**DUF1883 domain-containing protein (PA14_40710) in Pseudomonas aeruginosa**

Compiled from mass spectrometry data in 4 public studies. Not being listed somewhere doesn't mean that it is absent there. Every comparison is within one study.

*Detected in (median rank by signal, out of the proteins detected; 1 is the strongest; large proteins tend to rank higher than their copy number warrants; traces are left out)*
  cultured cells: rank 1500 of 2400 (3 studies, 1200 to 2800)

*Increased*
  Pseudomonas aeruginosa UCBPP-PA14 cells in MOPS minimal medium | nutrient-replete growth vs 48 h nitrogen starvation | 1.7-fold (n=4)

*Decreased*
  Pseudomonas aeruginosa PA14 liquid cultures | 6 h vs 1 h of growth | 1.5-fold (n=4)